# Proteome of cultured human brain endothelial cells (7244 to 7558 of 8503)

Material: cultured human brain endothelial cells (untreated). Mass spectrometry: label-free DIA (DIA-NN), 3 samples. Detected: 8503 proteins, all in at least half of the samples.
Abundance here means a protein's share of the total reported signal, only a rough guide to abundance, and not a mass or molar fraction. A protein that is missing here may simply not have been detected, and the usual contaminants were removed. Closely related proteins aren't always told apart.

Gene name	Description	Share (ppm)	Seen in
NFIA	Nuclear factor 1 A-type	3.1	3/3
RINL	Ras and Rab interactor-like protein	3.1	3/3
IL4I1	L-amino-acid oxidase	3.1	3/3
ACTMAP	Actin maturation protease	3.1	3/3
TPRA1	Transmembrane protein adipocyte-associated 1	3.1	3/3
BRPF3	Bromodomain and PHD finger-containing protein 3	3.1	3/3
MAP2K5	Dual specificity mitogen-activated protein kinase kinase 5	3.1	3/3
ULBP3	UL16-binding protein 3	3.1	3/3
AFG1L	AFG1-like ATPase	3	3/3
NID2	Nidogen-2	3	3/3
TRIM41	E3 ubiquitin-protein ligase TRIM41	3	3/3
EVI5L	EVI5-like protein	3	3/3
FAM8A1	Protein FAM8A1	3	3/3
ARL5B	ADP-ribosylation factor-like protein 5B	3	3/3
MAGED4	Melanoma-associated antigen D4	3	3/3
CDK5RAP2	CDK5 regulatory subunit-associated protein 2	3	3/3
RGL1	Ral guanine nucleotide dissociation stimulator-like 1	3	3/3
LDB1	LIM domain-binding protein 1	3	3/3
SEPSECS	O-phosphoseryl-tRNA(Sec) selenium transferase	3	3/3
GTF2A2	Transcription initiation factor IIA subunit 2	3	3/3
ARHGEF37	Rho guanine nucleotide exchange factor 37	3	3/3
PTTG1	Securin	3	3/3
FBRS	Probable fibrosin-1	3	3/3
RXRA/RXRB	Retinoic acid receptor RXR-alpha	3	3/3
ZNF362	Zinc finger protein 362	3	3/3
RNF34	E3 ubiquitin-protein ligase RNF34	3	3/3
CCND3	G1/S-specific cyclin-D3	3	3/3
VPS13D	Intermembrane lipid transfer protein VPS13D	3	3/3
CLSTN1	Calsyntenin-1	3	3/3
WRN	Bifunctional 3'-5' exonuclease/ATP-dependent helicase WRN	3	3/3
LRR1	Leucine-rich repeat protein 1	3	3/3
NEURL4	Neuralized-like protein 4	3	3/3
SKA3	Spindle and kinetochore-associated protein 3	3	3/3
FAAP100	Fanconi anemia core complex-associated protein 100	3	3/3
PWWP2A	PWWP domain-containing protein 2A	3	3/3
ATRIP	ATR-interacting protein	3	3/3
TNFRSF1B	Tumor necrosis factor receptor superfamily member 1B	3	3/3
NRDE2	Nuclear exosome regulator NRDE2	3	3/3
IFT20	Intraflagellar transport protein 20 homolog	3	3/3
EDEM1	ER degradation-enhancing alpha-mannosidase-like protein 1	3	3/3
NEK1	Serine/threonine-protein kinase Nek1	3	3/3
MTSS2	Protein MTSS 2	3	3/3
NEDD9	Enhancer of filamentation 1	2.9	3/3
TYW1	S-adenosyl-L-methionine-dependent tRNA 4-demethylwyosine synthase TYW1	2.9	3/3
STARD4	StAR-related lipid transfer protein 4	2.9	3/3
ORAI1	Calcium release-activated calcium channel protein 1	2.9	3/3
CFAP36	Cilia- and flagella-associated protein 36	2.9	3/3
SORT1	Sortilin	2.9	3/3
RNFT1	E3 ubiquitin-protein ligase RNFT1	2.9	3/3
MED7	Mediator of RNA polymerase II transcription subunit 7	2.9	3/3
FBRSL1	Fibrosin-1-like protein	2.9	3/3
SKA1	SKA complex subunit 1	2.9	3/3
WDR41	WD repeat-containing protein 41	2.9	3/3
FOXP4	Forkhead box protein P4	2.9	3/3
TCP11L2	T-complex protein 11-like protein 2	2.9	3/3
SPOP	Speckle-type POZ protein	2.9	3/3
ZCCHC4	rRNA N(6)-adenosine-methyltransferase ZCCHC4	2.9	3/3
XPR1	Solute carrier family 53 member 1	2.9	3/3
PBLD	Phenazine biosynthesis-like domain-containing protein	2.9	3/3
KIF7	Kinesin-like protein KIF7	2.9	3/3
RNASEL	2-5A-dependent ribonuclease	2.9	3/3
SETD1B	Histone-lysine N-methyltransferase SETD1B	2.9	3/3
SLC39A1	Zinc transporter ZIP1	2.9	3/3
RGPD5	RANBP2-like and GRIP domain-containing protein 5/6	2.9	3/3
PABIR1	PPP2R1A-PPP2R2A-interacting phosphatase regulator 1	2.9	3/3
PHETA2	Sesquipedalian-2	2.9	3/3
SEMA4D	Semaphorin-4D	2.9	2/3
COQ5	2-methoxy-6-polyprenyl-1,4-benzoquinol methylase, mitochondrial	2.9	3/3
CYP2U1	Cytochrome P450 2U1	2.9	3/3
RECQL5	ATP-dependent DNA helicase Q5	2.9	3/3
WDCP	WD repeat and coiled-coil-containing protein	2.9	3/3
BMP2	Bone morphogenetic protein 2	2.9	3/3
TSPYL5	Testis-specific Y-encoded-like protein 5	2.9	3/3
ABHD6	Monoacylglycerol lipase ABHD6	2.9	3/3
WDR83	WD repeat domain-containing protein 83	2.9	3/3
RNF146	E3 ubiquitin-protein ligase RNF146	2.9	3/3
KDELR2	ER lumen protein-retaining receptor 2	2.9	2/3
NOSTRIN	Nostrin	2.9	3/3
KAT2A	Histone acetyltransferase KAT2A	2.9	3/3
PDSS1	All trans-polyprenyl-diphosphate synthase PDSS1	2.9	3/3
TTF1	Transcription termination factor 1	2.9	3/3
ROGDI	Protein rogdi homolog	2.9	3/3
UNC93B1	Protein unc-93 homolog B1	2.9	3/3
BBS9	Protein PTHB1	2.9	3/3
SNX30	Sorting nexin-30	2.9	3/3
RAD9A	Cell cycle checkpoint control protein RAD9A	2.9	3/3
CXCR4	C-X-C chemokine receptor type 4	2.9	3/3
RUNDC1	RUN domain-containing protein 1	2.8	3/3
CHFR	E3 ubiquitin-protein ligase CHFR	2.8	3/3
KRTDAP	Keratinocyte differentiation-associated protein	2.8	3/3
KIT	Mast/stem cell growth factor receptor Kit	2.8	3/3
KCTD3	BTB/POZ domain-containing protein KCTD3	2.8	3/3
CEP76	Centrosomal protein of 76 kDa	2.8	3/3
LEPR	Leptin receptor	2.8	3/3
CYB5R2	NADH-cytochrome b5 reductase 2	2.8	3/3
MAPK11	Mitogen-activated protein kinase 11	2.8	3/3
CCDC80	Coiled-coil domain-containing protein 80	2.8	3/3
RNF187	E3 ubiquitin-protein ligase RNF187	2.8	3/3
ORMDL1	ORM1-like protein 1	2.8	3/3
ABCA6	ATP-binding cassette sub-family A member 6	2.8	3/3
ADCY3	Adenylate cyclase type 3	2.8	3/3
ARID3A	AT-rich interactive domain-containing protein 3A	2.8	3/3
CHML	Rab proteins geranylgeranyltransferase component A 2	2.8	3/3
CLASRP	CLK4-associating serine/arginine rich protein	2.8	3/3
SGMS1	Phosphatidylcholine:ceramide cholinephosphotransferase 1	2.8	3/3
RBM23	Probable RNA-binding protein 23	2.8	3/3
SLC2A10	Solute carrier family 2, facilitated glucose transporter member 10	2.8	3/3
GGT1	Glutathione hydrolase 1 proenzyme	2.8	3/3
CFLAR	CASP8 and FADD-like apoptosis regulator	2.8	3/3
SCAP	Sterol regulatory element-binding protein cleavage-activating protein	2.8	3/3
FAM3A	Protein FAM3A	2.8	3/3
TRAF3	TNF receptor-associated factor 3	2.8	3/3
EPB41L4A	Band 4.1-like protein 4A	2.8	3/3
BANP	Protein BANP	2.8	3/3
BAZ2B	Bromodomain adjacent to zinc finger domain protein 2B	2.8	3/3
PLPP1	Phospholipid phosphatase 1	2.8	3/3
ZNF644	Zinc finger protein 644	2.8	3/3
BLOC1S6	Biogenesis of lysosome-related organelles complex 1 subunit 6	2.8	3/3
KCT2	Keratinocyte-associated transmembrane protein 2	2.8	3/3
MBTPS1	Membrane-bound transcription factor site-1 protease	2.8	3/3
PIK3CD	Phosphatidylinositol 4,5-bisphosphate 3-kinase catalytic subunit delta isoform	2.8	3/3
ZBTB40	Zinc finger and BTB domain-containing protein 40	2.8	3/3
GNPTG	N-acetylglucosamine-1-phosphotransferase subunit gamma	2.8	3/3
OXNAD1	Oxidoreductase NAD-binding domain-containing protein 1	2.8	3/3
HLCS	Biotin--protein ligase	2.8	3/3
SAC3D1	SAC3 domain-containing protein 1	2.8	3/3
DGAT1	Diacylglycerol O-acyltransferase 1	2.8	3/3
DUSP6	Dual specificity protein phosphatase 6	2.8	3/3
CABIN1	Calcineurin-binding protein cabin-1	2.8	3/3
GJA4	Gap junction alpha-4 protein	2.8	2/3
ABCA8	ABC-type organic anion transporter ABCA8	2.8	3/3
SARAF	Store-operated calcium entry-associated regulatory factor	2.8	3/3
MLYCD	Malonyl-CoA decarboxylase, mitochondrial	2.8	3/3
DLL4	Delta-like protein 4	2.8	3/3
TADA3	Transcriptional adapter 3	2.8	3/3
TAF1	Transcription initiation factor TFIID subunit 1	2.7	3/3
WRAP73	WD repeat-containing protein WRAP73	2.7	3/3
POLE	DNA polymerase epsilon catalytic subunit A	2.7	3/3
JOSD2	Josephin-2	2.7	3/3
ZNF627	Zinc finger protein 627	2.7	3/3
PRMT7	Protein arginine N-methyltransferase 7	2.7	3/3
KANSL1	KAT8 regulatory NSL complex subunit 1	2.7	3/3
TPGS1	Tubulin polyglutamylase complex subunit 1	2.7	3/3
LMBR1	Limb region 1 protein homolog	2.7	3/3
DTNA	Dystrobrevin alpha	2.7	3/3
GLCCI1	Glucocorticoid-induced transcript 1 protein	2.7	3/3
TASOR2	Protein TASOR 2	2.7	3/3
CUL9	Cullin-9	2.7	3/3
FAM83D	Protein FAM83D	2.7	3/3
MAP4K3	Mitogen-activated protein kinase kinase kinase kinase 3	2.7	3/3
LPIN2	Phosphatidate phosphatase LPIN2	2.7	3/3
L3MBTL2	Lethal(3)malignant brain tumor-like protein 2	2.7	3/3
ATG14	Beclin 1-associated autophagy-related key regulator	2.7	3/3
CHST15	Carbohydrate sulfotransferase 15	2.7	3/3
APOBEC3B	DNA dC->dU-editing enzyme APOBEC-3B	2.7	3/3
DIXDC1	Dixin	2.7	3/3
YJU2B	Probable splicing factor YJU2B	2.7	3/3
PLXNB1	Plexin-B1	2.7	3/3
PDCD7	Programmed cell death protein 7	2.7	3/3
MBLAC1	Metallo-beta-lactamase domain-containing protein 1	2.7	3/3
VPS13B	Intermembrane lipid transfer protein VPS13B	2.7	3/3
DNAJB9	DnaJ homolog subfamily B member 9	2.7	3/3
KAT14	Cysteine-rich protein 2-binding protein	2.7	3/3
BRF1	Transcription factor IIIB 90 kDa subunit	2.7	3/3
PIBF1	Progesterone-induced-blocking factor 1	2.7	3/3
PRMT6	Protein arginine N-methyltransferase 6	2.7	3/3
TCEA2	Transcription elongation factor A protein 2	2.7	3/3
TEPSIN	AP-4 complex accessory subunit Tepsin	2.7	3/3
CLCN6	H(+)/Cl(-) exchange transporter 6	2.7	3/3
LZTS2	Leucine zipper putative tumor suppressor 2	2.7	3/3
ALDH1L2	Mitochondrial 10-formyltetrahydrofolate dehydrogenase	2.7	3/3
CIB1	Calcium and integrin-binding protein 1	2.7	3/3
SMCR8	Guanine nucleotide exchange protein SMCR8	2.7	3/3
HERPUD1	Homocysteine-responsive endoplasmic reticulum-resident ubiquitin-like domain member 1 protein	2.7	3/3
MARCHF7	E3 ubiquitin-protein ligase MARCHF7	2.7	3/3
MNT	Max-binding protein MNT	2.7	3/3
METTL8	tRNA N(3)-cytidine methyltransferase METTL8, mitochondrial	2.7	3/3
NDUFAF6	NADH dehydrogenase (ubiquinone) complex I, assembly factor 6	2.7	3/3
RAD54L2	Helicase ARIP4	2.7	3/3
GLRX2	Glutaredoxin-2, mitochondrial	2.7	3/3
LMBRD1	Lysosomal cobalamin transport escort protein LMBD1	2.7	3/3
TMCO4	Transmembrane and coiled-coil domain-containing protein 4	2.7	2/3
ABITRAM	Protein Abitram	2.7	3/3
NUSAP1	Nucleolar and spindle-associated protein 1	2.7	3/3
TTC33	Tetratricopeptide repeat protein 33	2.7	3/3
GATA3	Trans-acting T-cell-specific transcription factor GATA-3	2.7	3/3
ZDHHC14	Palmitoyltransferase ZDHHC14	2.7	3/3
CEP120	Centrosomal protein of 120 kDa	2.7	3/3
MAP3K6	Mitogen-activated protein kinase kinase kinase 6	2.7	3/3
UPRT	Uracil phosphoribosyltransferase homolog	2.7	3/3
DNAJB5	DnaJ homolog subfamily B member 5	2.7	3/3
TPBG	Trophoblast glycoprotein	2.7	3/3
IDNK	Probable gluconokinase	2.6	3/3
SP110	Sp110 nuclear body protein	2.6	3/3
DNAAF9	Dynein axonemal assembly factor 9	2.6	3/3
SNRNP48	U11/U12 small nuclear ribonucleoprotein 48 kDa protein	2.6	3/3
JMJD4	2-oxoglutarate and iron-dependent oxygenase JMJD4	2.6	3/3
FIGNL1	Fidgetin-like protein 1	2.6	3/3
PLEKHB2	Pleckstrin homology domain-containing family B member 2	2.6	3/3
SLC66A2	Solute carrier family 66 member 2	2.6	3/3
LRMDA	Leucine-rich melanocyte differentiation-associated protein	2.6	3/3
PIGH	Phosphatidylinositol N-acetylglucosaminyltransferase subunit H	2.6	3/3
SUDS3	Sin3 histone deacetylase corepressor complex component SDS3	2.6	3/3
IFT57	Intraflagellar transport protein 57 homolog	2.6	3/3
MARCHF6	E3 ubiquitin-protein ligase MARCHF6	2.6	3/3
ZNF701	Zinc finger protein 701	2.6	2/3
DUSP14	Dual specificity protein phosphatase 14	2.6	3/3
GTSE1	G2 and S phase-expressed protein 1	2.6	3/3
PHF21A	PHD finger protein 21A	2.6	3/3
PDGFD	Platelet-derived growth factor D	2.6	3/3
KLF16	Krueppel-like factor 16	2.6	3/3
IFNGR1	Interferon gamma receptor 1	2.6	3/3
PIGN	GPI ethanolamine phosphate transferase 1	2.6	3/3
TNFAIP8	Tumor necrosis factor alpha-induced protein 8	2.6	3/3
VAMP4	Vesicle-associated membrane protein 4	2.6	3/3
CBFA2T2	Protein CBFA2T2	2.6	3/3
TOX	Thymocyte selection-associated high mobility group box protein TOX	2.6	3/3
SDC3	Syndecan-3	2.6	2/3
VLDLR	Very low-density lipoprotein receptor	2.6	3/3
CLMN	Calmin	2.6	3/3
CFAP410	Cilia- and flagella-associated protein 410	2.6	3/3
FAM107A	Actin-associated protein FAM107A	2.5	3/3
MEX3B	RNA-binding protein MEX3B	2.5	3/3
DPH7	Diphthine methyltransferase	2.5	3/3
C16orf87	UPF0547 protein C16orf87	2.5	3/3
ZNF48	Zinc finger protein 48	2.5	3/3
FARP2	FERM, ARHGEF and pleckstrin domain-containing protein 2	2.5	3/3
PHLDA3	Pleckstrin homology-like domain family A member 3	2.5	3/3
CBX8	Chromobox protein homolog 8	2.5	3/3
EEF1AKMT2	EEF1A lysine methyltransferase 2	2.5	3/3
TEAD1	Transcriptional enhancer factor TEF-1	2.5	3/3
YDJC	Carbohydrate deacetylase	2.5	3/3
PGK2	Phosphoglycerate kinase 2	2.5	3/3
SMYD2	N-lysine methyltransferase SMYD2	2.5	3/3
CDC25C	M-phase inducer phosphatase 3	2.5	3/3
C1orf216	UPF0500 protein C1orf216	2.5	3/3
TBC1D16	TBC1 domain family member 16	2.5	3/3
SFT2D2	Vesicle transport protein SFT2B	2.5	3/3
HHEX	Hematopoietically-expressed homeobox protein HHEX	2.5	3/3
FANCD2	Fanconi anemia group D2 protein	2.5	3/3
PLEKHA8	Pleckstrin homology domain-containing family A member 8	2.5	3/3
QSER1	Glutamine and serine-rich protein 1	2.5	3/3
POLI	DNA polymerase iota	2.5	3/3
ACSL5	Long-chain-fatty-acid--CoA ligase 5	2.5	3/3
EDRF1	Erythroid differentiation-related factor 1	2.5	3/3
MAST3	Microtubule-associated serine/threonine-protein kinase 3	2.5	3/3
TMOD2	Tropomodulin-2	2.5	3/3
CWC25	Pre-mRNA-splicing factor CWC25 homolog	2.5	3/3
OSBP2	Oxysterol-binding protein 2	2.5	3/3
ARF1	ADP-ribosylation factor 1	2.5	3/3
NOTCH3	Neurogenic locus notch homolog protein 3	2.5	2/3
PEX6	Peroxisomal ATPase PEX6	2.5	3/3
IRF9	Interferon regulatory factor 9	2.5	3/3
THSD7A	Thrombospondin type-1 domain-containing protein 7A	2.5	3/3
EEF2KMT	Protein-lysine N-methyltransferase EEF2KMT	2.5	3/3
CCNB2	G2/mitotic-specific cyclin-B2	2.5	3/3
NATD1	Protein NATD1	2.5	3/3
CALHM2	Calcium homeostasis modulator protein 2	2.5	3/3
COL11A1	Collagen alpha-1(XI) chain	2.5	3/3
NTAQ1	Protein N-terminal glutamine amidohydrolase	2.5	3/3
MIGA2	Mitoguardin 2	2.5	3/3
SUPT3H	Transcription initiation protein SPT3 homolog	2.5	3/3
PHETA1	Sesquipedalian-1	2.5	3/3
DNAJC15	DnaJ homolog subfamily C member 15	2.5	3/3
SMURF1	E3 ubiquitin-protein ligase SMURF1	2.5	3/3
NAV2	Neuron navigator 2	2.5	3/3
NAF1	H/ACA ribonucleoprotein complex non-core subunit NAF1	2.5	3/3
SCARF2	Scavenger receptor class F member 2	2.5	3/3
FAM174A	Membrane protein FAM174A	2.5	3/3
CUEDC1	CUE domain-containing protein 1	2.5	3/3
CYTH3	Cytohesin-3	2.5	3/3
DEPDC5	GATOR1 complex protein DEPDC5	2.5	3/3
TMEM175	Endosomal/lysosomal proton channel TMEM175	2.5	3/3
MAML1	Mastermind-like protein 1	2.5	3/3
TAF3	Transcription initiation factor TFIID subunit 3	2.5	3/3
ADAT2	tRNA-specific adenosine deaminase 2	2.4	3/3
TMEM94	Transmembrane protein 94	2.4	3/3
KLF3	Krueppel-like factor 3	2.4	3/3
GPBP1	Vasculin	2.4	3/3
NCF1B	Putative neutrophil cytosol factor 1B	2.4	3/3
INPP4B	Inositol polyphosphate 4-phosphatase type II	2.4	3/3
MEF2A/MEF2C/MEF2D	Myocyte-specific enhancer factor 2A	2.4	3/3
LGALSL	Galectin-related protein	2.4	3/3
CDR2	Cerebellar degeneration-related protein 2	2.4	3/3
CINP	Cyclin-dependent kinase 2-interacting protein	2.4	3/3
DVL1	Segment polarity protein dishevelled homolog DVL-1	2.4	3/3
KBTBD11	Kelch repeat and BTB domain-containing protein 11	2.4	3/3
RNF115	E3 ubiquitin-protein ligase RNF115	2.4	3/3
USP20	Ubiquitin carboxyl-terminal hydrolase 20	2.4	3/3
FNIP1	Folliculin-interacting protein 1	2.4	3/3
CSGALNACT2	Chondroitin sulfate N-acetylgalactosaminyltransferase 2	2.4	3/3
PCDH7	Protocadherin-7	2.4	3/3
PTOV1	Prostate tumor-overexpressed gene 1 protein	2.4	3/3
PLXNA1	Plexin-A1	2.4	3/3
HECA	Headcase protein homolog	2.4	3/3
BLM	RecQ-like DNA helicase BLM	2.4	3/3
USP38	Ubiquitin carboxyl-terminal hydrolase 38	2.4	3/3
C2CD2L	Phospholipid transfer protein C2CD2L	2.4	3/3
UBL3	Ubiquitin-like protein 3	2.4	3/3
ABRAXAS1	BRCA1-A complex subunit Abraxas 1	2.4	3/3
TADA2B	Transcriptional adapter 2-beta	2.4	3/3
CASTOR1	Cytosolic arginine sensor for mTORC1 subunit 1	2.4	3/3
PPP1R3E	Protein phosphatase 1 regulatory subunit 3E	2.4	3/3
PRICKLE1	Prickle-like protein 1	2.4	3/3
CKLF	Chemokine-like factor	2.4	3/3
LIAS	Lipoyl synthase, mitochondrial	2.4	3/3
SLC9A7	Sodium/hydrogen exchanger 7	2.4	3/3
PAFAH2	Platelet-activating factor acetylhydrolase 2, cytoplasmic	2.4	3/3
REEP6	Receptor expression-enhancing protein 6	2.4	3/3
NLRP2	NACHT, LRR and PYD domains-containing protein 2	2.4	3/3
ZDHHC12	Palmitoyltransferase ZDHHC12	2.4	3/3
FBXO17	F-box only protein 17	2.4	3/3
TRNAU1AP	tRNA selenocysteine 1-associated protein 1	2.4	3/3
ZFPM1	Zinc finger protein ZFPM1	2.4	3/3
ARL5A	ADP-ribosylation factor-like protein 5A	2.4	3/3